**LOC100797877 – Carbamoyl phosphate synthase arginine-specific large chain, chloroplastic in Glycine max**

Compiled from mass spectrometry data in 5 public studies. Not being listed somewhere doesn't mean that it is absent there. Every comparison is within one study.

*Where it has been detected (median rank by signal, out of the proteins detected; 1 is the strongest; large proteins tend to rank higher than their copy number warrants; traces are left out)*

• root | no. 650 of 5500 (1 study)
• alternative protein food | no. 720 of 4300 (1 study)
• radicle | no. 1600 of 3100 (1 study)
• seed | no. 1800 of 3500 (1 study)
• leaf | no. 4000 of 7200 (1 study)